SBP1, Herbicide safener binding protein, Zea mays [O49010]

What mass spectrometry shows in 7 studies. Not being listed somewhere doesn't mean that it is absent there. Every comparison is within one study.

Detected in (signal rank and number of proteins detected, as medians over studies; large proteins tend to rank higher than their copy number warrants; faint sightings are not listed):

* root (Zea mays with Herbaspirillum seropedicae) | no. 2 of 1000 (1 study)
* root | no. 42 of 1000 (4 studies, 4 to 610)
* leaf | no. 150 of 1400 (2 studies, 12 to 290)

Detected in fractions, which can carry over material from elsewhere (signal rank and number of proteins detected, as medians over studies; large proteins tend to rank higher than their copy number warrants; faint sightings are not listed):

* leaf, depleted of abundant proteins | no. 130 of 2100 (1 study)
* root apoplast, apoplastic fluid | no. 290 of 1200 (1 study)

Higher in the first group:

* RuBisCO-depleted leaf extracts of maize inbred B73; drought (10 days) vs well-watered, in inbred B73: 2.4-fold (n=3)